== Gabarapl1 – Gamma-aminobutyric acid receptor-associated protein-like 1, Rattus norvegicus ==

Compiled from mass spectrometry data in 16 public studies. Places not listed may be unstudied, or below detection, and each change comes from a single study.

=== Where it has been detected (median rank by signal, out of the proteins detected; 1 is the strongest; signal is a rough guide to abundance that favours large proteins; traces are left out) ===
- trigeminal ganglion: #1200 of 4800 (1 study)
- hippocampus: #1700 of 5600 (5 studies, 850 to 4100)
- spinal cord: #2300 of 5500 (4 studies, 1600 to 4300)
- INS-1E cells: #3100 of 10000 (1 study)
- frontal cortex: #2900 of 5800 (2 studies, 1500 to 4200)
- nucleus accumbens: #3300 of 5900 (2 studies, 2700 to 3900)
- kidney: #4200 of 7600 (2 studies, 4000 to 4400)

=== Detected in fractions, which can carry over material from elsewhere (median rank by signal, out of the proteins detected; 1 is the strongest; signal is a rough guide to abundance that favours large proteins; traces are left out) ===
- INS-1E cells, cytoplasm: #1100 of 6800 (1 study)

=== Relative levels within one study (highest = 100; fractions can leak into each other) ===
- fractions of INS-1E cells: cytoplasm 100, whole 19, membranes 11, nucleus 7

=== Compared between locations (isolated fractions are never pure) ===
- cytoplasm vs total lysate — Rattus norvegicus INS-1E cells — 3.3-fold higher (n=3)
- membrane fraction vs total lysate — Rattus norvegicus INS-1E cells — 2-fold lower (n=3)
- nucleus vs total lysate — Rattus norvegicus INS-1E cells — 2.7-fold lower (n=3)